# ythdf1, YTH domain-containing family protein, Danio rerio

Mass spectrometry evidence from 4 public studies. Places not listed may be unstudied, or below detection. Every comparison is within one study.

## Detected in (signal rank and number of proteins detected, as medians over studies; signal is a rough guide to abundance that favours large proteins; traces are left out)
embryo	rank 1900 of 3800 (1 study)
larval trunk	rank 2500 of 5700 (1 study)
PAC2 cells	rank 3300 of 6400 (1 study)
atrium	rank 3500 of 5300 (1 study)
ventricle	rank 3400 of 5000 (1 study)